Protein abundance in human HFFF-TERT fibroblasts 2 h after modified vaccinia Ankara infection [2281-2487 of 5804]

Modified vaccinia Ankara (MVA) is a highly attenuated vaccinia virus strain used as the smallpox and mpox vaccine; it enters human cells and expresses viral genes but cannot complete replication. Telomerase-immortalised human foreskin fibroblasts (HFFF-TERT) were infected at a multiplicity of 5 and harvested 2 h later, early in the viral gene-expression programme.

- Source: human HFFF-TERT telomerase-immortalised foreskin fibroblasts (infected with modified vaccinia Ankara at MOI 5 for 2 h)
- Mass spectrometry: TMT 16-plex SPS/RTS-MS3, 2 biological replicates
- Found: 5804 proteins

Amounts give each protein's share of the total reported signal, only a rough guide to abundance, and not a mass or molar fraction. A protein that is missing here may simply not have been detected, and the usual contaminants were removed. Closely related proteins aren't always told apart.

| Rank | Gene | Matched species | Share (ppm) |
| --- | --- | --- | --- |
| 2281 | MOGS | Homo sapiens | 97 |
| 2282 | AAMDC | Homo sapiens | 97 |
| 2283 | RAVER1 | Homo sapiens | 97 |
| 2284 | SFXN3 | Homo sapiens | 97 |
| 2285 | SVIL | Homo sapiens | 97 |
| 2286 | JPT1 | Homo sapiens | 97 |
| 2287 | COPZ1 | Homo sapiens | 96 |
| 2288 | EPPK1 | Homo sapiens | 96 |
| 2289 | MVA091 | Vaccinia virus | 96 |
| 2290 | MVA148 | Vaccinia virus | 96 |
| 2291 | NF2 | Homo sapiens | 96 |
| 2292 | HIBCH | Homo sapiens | 96 |
| 2293 | GTPBP10 | Homo sapiens | 96 |
| 2294 | ARHGEF7 | Homo sapiens | 96 |
| 2295 | PMVK | Homo sapiens | 96 |
| 2296 | XRCC4 | Homo sapiens | 96 |
| 2297 | CDC23 | Homo sapiens | 96 |
| 2298 | ZNFX1 | Homo sapiens | 96 |
| 2299 | PTGES2 | Homo sapiens | 96 |
| 2300 | RAE1 | Homo sapiens | 96 |
| 2301 | POLR2G | Homo sapiens | 96 |
| 2302 | KLC2 | Homo sapiens | 96 |
| 2303 | TEX2 | Homo sapiens | 96 |
| 2304 | TRAPPC12 | Homo sapiens | 96 |
| 2305 | CDK11B | Homo sapiens | 96 |
| 2306 | MAP2K1 | Homo sapiens | 96 |
| 2307 | DCK | Homo sapiens | 96 |
| 2308 | PXDN | Homo sapiens | 96 |
| 2309 | ME2 | Homo sapiens | 95 |
| 2310 | OPG050 | Vaccinia virus | 95 |
| 2311 | VCPIP1 | Homo sapiens | 95 |
| 2312 | RB1CC1 | Homo sapiens | 95 |
| 2313 | AKT2 | Homo sapiens | 95 |
| 2314 | PDPR | Homo sapiens | 95 |
| 2315 | CYGB | Homo sapiens | 95 |
| 2316 | NCOA7 | Homo sapiens | 95 |
| 2317 | PPAN | Homo sapiens | 95 |
| 2318 | LIG3 | Homo sapiens | 95 |
| 2319 | UBR1 | Homo sapiens | 95 |
| 2320 | AK5 | Homo sapiens | 95 |
| 2321 | DTD1 | Homo sapiens | 95 |
| 2322 | FNTA | Homo sapiens | 95 |
| 2323 | NT5DC1 | Homo sapiens | 94 |
| 2324 | BAIAP2 | Homo sapiens | 94 |
| 2325 | RBMS2 | Homo sapiens | 94 |
| 2326 | ACADSB | Homo sapiens | 94 |
| 2327 | DFFA | Homo sapiens | 94 |
| 2328 | CTTNBP2NL | Homo sapiens | 94 |
| 2329 | ERCC3 | Homo sapiens | 94 |
| 2330 | LIG1 | Homo sapiens | 94 |
| 2331 | PRKAR1B | Homo sapiens | 94 |
| 2332 | TOMM40 | Homo sapiens | 94 |
| 2333 | TMX2 | Homo sapiens | 94 |
| 2334 | DDX56 | Homo sapiens | 94 |
| 2335 | SRGAP1 | Homo sapiens | 94 |
| 2336 | ICAM1 | Homo sapiens | 94 |
| 2337 | FAM3C | Homo sapiens | 93 |
| 2338 | WIZ | Homo sapiens | 93 |
| 2339 | CC2D1A | Homo sapiens | 93 |
| 2340 | DENR | Homo sapiens | 93 |
| 2341 | RAB27A | Homo sapiens | 93 |
| 2342 | CD151 | Homo sapiens | 93 |
| 2343 | ATG3 | Homo sapiens | 93 |
| 2344 | FNBP1 | Homo sapiens | 93 |
| 2345 | AKAP8L | Homo sapiens | 93 |
| 2346 | ABCD3 | Homo sapiens | 93 |
| 2347 | FSTL1 | Homo sapiens | 93 |
| 2348 | TXNL4A | Homo sapiens | 93 |
| 2349 | MRPS35 | Homo sapiens | 93 |
| 2350 | PRKRA | Homo sapiens | 93 |
| 2351 | RAPGEF6 | Homo sapiens | 93 |
| 2352 | CD63 | Homo sapiens | 93 |
| 2353 | ALG11 | Homo sapiens | 93 |
| 2354 | RTF2 | Homo sapiens | 92 |
| 2355 | ITM2B | Homo sapiens | 92 |
| 2356 | ARRB1 | Homo sapiens | 92 |
| 2357 | COPS7A | Homo sapiens | 92 |
| 2358 | VPS50 | Homo sapiens | 92 |
| 2359 | RAB5B | Homo sapiens | 92 |
| 2360 | OPG085 | Vaccinia virus | 92 |
| 2361 | RRAS | Homo sapiens | 92 |
| 2362 | IFIT5 | Homo sapiens | 92 |
| 2363 | ACTL6A | Homo sapiens | 92 |
| 2364 | PPIP5K2 | Homo sapiens | 92 |
| 2365 | SUMF2 | Homo sapiens | 92 |
| 2366 | PLAA | Homo sapiens | 92 |
| 2367 | GULP1 | Homo sapiens | 92 |
| 2368 | ALDOC | Homo sapiens | 92 |
| 2369 | NF1 | Homo sapiens | 92 |
| 2370 | RAB27B | Homo sapiens | 92 |
| 2371 | MAVS | Homo sapiens | 91 |
| 2372 | PTK2 | Homo sapiens | 91 |
| 2373 | HDAC2 | Homo sapiens | 91 |
| 2374 | TMSB10 | Homo sapiens | 91 |
| 2375 | RHOC | Homo sapiens | 91 |
| 2376 | PURB | Homo sapiens | 91 |
| 2377 | PLBD2 | Homo sapiens | 91 |
| 2378 | UBE2Z | Homo sapiens | 91 |
| 2379 | MDN1 | Homo sapiens | 91 |
| 2380 | MRPS9 | Homo sapiens | 91 |
| 2381 | LSM7 | Homo sapiens | 91 |
| 2382 | TTC4 | Homo sapiens | 91 |
| 2383 | MTOR | Homo sapiens | 91 |
| 2384 | ARMCX1 | Homo sapiens | 91 |
| 2385 | GRB2 | Homo sapiens | 90 |
| 2386 | BPTF | Homo sapiens | 90 |
| 2387 | RAB2A | Homo sapiens | 90 |
| 2388 | ENG | Homo sapiens | 90 |
| 2389 | HNRNPH2 | Homo sapiens | 90 |
| 2390 | THOC6 | Homo sapiens | 90 |
| 2391 | HDDC2 | Homo sapiens | 90 |
| 2392 | PPP2CB | Homo sapiens | 90 |
| 2393 | ACTR10 | Homo sapiens | 90 |
| 2394 | CHID1 | Homo sapiens | 90 |
| 2395 | GAPVD1 | Homo sapiens | 90 |
| 2396 | CNOT3 | Homo sapiens | 90 |
| 2397 | YME1L1 | Homo sapiens | 90 |
| 2398 | ALDH16A1 | Homo sapiens | 90 |
| 2399 | MRPL33 | Homo sapiens | 90 |
| 2400 | QDPR | Homo sapiens | 89 |
| 2401 | KDSR | Homo sapiens | 89 |
| 2402 | PLEKHO2 | Homo sapiens | 89 |
| 2403 | UBASH3B | Homo sapiens | 89 |
| 2404 | UFC1 | Homo sapiens | 89 |
| 2405 | DDX54 | Homo sapiens | 89 |
| 2406 | CNPY4 | Homo sapiens | 89 |
| 2407 | LYAR | Homo sapiens | 89 |
| 2408 | BAZ1A | Homo sapiens | 89 |
| 2409 | MAP7D3 | Homo sapiens | 89 |
| 2410 | SCPEP1 | Homo sapiens | 89 |
| 2411 | FHOD1 | Homo sapiens | 89 |
| 2412 | PATL1 | Homo sapiens | 89 |
| 2413 | GALE | Homo sapiens | 89 |
| 2414 | H2AC21 | Homo sapiens | 89 |
| 2415 | XPO4 | Homo sapiens | 88 |
| 2416 | ARIH1 | Homo sapiens | 88 |
| 2417 | BCAS2 | Homo sapiens | 88 |
| 2418 | EMC3 | Homo sapiens | 88 |
| 2419 | ATP5MF | Homo sapiens | 88 |
| 2420 | PSIP1 | Homo sapiens | 88 |
| 2421 | UBE2K | Homo sapiens | 88 |
| 2422 | AGFG1 | Homo sapiens | 88 |
| 2423 | SCYL2 | Homo sapiens | 88 |
| 2424 | DIP2C | Homo sapiens | 88 |
| 2425 | STAT5A | Homo sapiens | 88 |
| 2426 | GPATCH8 | Homo sapiens | 88 |
| 2427 | FAHD2A | Homo sapiens | 88 |
| 2428 | RHOT2 | Homo sapiens | 88 |
| 2429 | DNAJC11 | Homo sapiens | 88 |
| 2430 | TCEAL3 | Homo sapiens | 88 |
| 2431 | ARMC6 | Homo sapiens | 88 |
| 2432 | SPARC | Homo sapiens | 88 |
| 2433 | SFXN1 | Homo sapiens | 88 |
| 2434 | PCM1 | Homo sapiens | 88 |
| 2435 | EPN2 | Homo sapiens | 88 |
| 2436 | NAA25 | Homo sapiens | 88 |
| 2437 | HEATR5B | Homo sapiens | 88 |
| 2438 | PIK3R4 | Homo sapiens | 88 |
| 2439 | COG6 | Homo sapiens | 87 |
| 2440 | SNX17 | Homo sapiens | 87 |
| 2441 | STK25 | Homo sapiens | 87 |
| 2442 | LRRC40 | Homo sapiens | 87 |
| 2443 | NFKB2 | Homo sapiens | 87 |
| 2444 | MGST1 | Homo sapiens | 87 |
| 2445 | SASH1 | Homo sapiens | 87 |
| 2446 | RCN3 | Homo sapiens | 87 |
| 2447 | FABP4 | Homo sapiens | 87 |
| 2448 | GSK3B | Homo sapiens | 87 |
| 2449 | UBQLN2 | Homo sapiens | 87 |
| 2450 | UCKL1 | Homo sapiens | 87 |
| 2451 | GLT8D2 | Homo sapiens | 87 |
| 2452 | GGCT | Homo sapiens | 87 |
| 2453 | ALDH4A1 | Homo sapiens | 86 |
| 2454 | ATOX1 | Homo sapiens | 86 |
| 2455 | NHERF1 | Homo sapiens | 86 |
| 2456 | UTP6 | Homo sapiens | 86 |
| 2457 | WASHC5 | Homo sapiens | 86 |
| 2458 | LSG1 | Homo sapiens | 86 |
| 2459 | PLA2G4A | Homo sapiens | 86 |
| 2460 | DYNLT1 | Homo sapiens | 86 |
| 2461 | LAMB2 | Homo sapiens | 86 |
| 2462 | TM9SF4 | Homo sapiens | 86 |
| 2463 | PIR | Homo sapiens | 86 |
| 2464 | POLR1F | Homo sapiens | 86 |
| 2465 | NDUFB10 | Homo sapiens | 86 |
| 2466 | SBF1 | Homo sapiens | 86 |
| 2467 | NSD2 | Homo sapiens | 86 |
| 2468 | RARS2 | Homo sapiens | 86 |
| 2469 | CD248 | Homo sapiens | 86 |
| 2470 | DDX41 | Homo sapiens | 86 |
| 2471 | MICAL3 | Homo sapiens | 86 |
| 2472 | NUP58 | Homo sapiens | 86 |
| 2473 | DAP | Homo sapiens | 86 |
| 2474 | OPG063 | Vaccinia virus | 86 |
| 2475 | ATP5PF | Homo sapiens | 86 |
| 2476 | CLPP | Homo sapiens | 85 |
| 2477 | ATL1 | Homo sapiens | 85 |
| 2478 | SAR1B | Homo sapiens | 85 |
| 2479 | THOC3 | Homo sapiens | 85 |
| 2480 | OSBPL3 | Homo sapiens | 85 |
| 2481 | CCDC90B | Homo sapiens | 85 |
| 2482 | JCAD | Homo sapiens | 85 |
| 2483 | EML1 | Homo sapiens | 85 |
| 2484 | DNAJC2 | Homo sapiens | 85 |
| 2485 | NEMF | Homo sapiens | 85 |
| 2486 | ANAPC7 | Homo sapiens | 85 |
| 2487 | EWSR1 | Homo sapiens | 85 |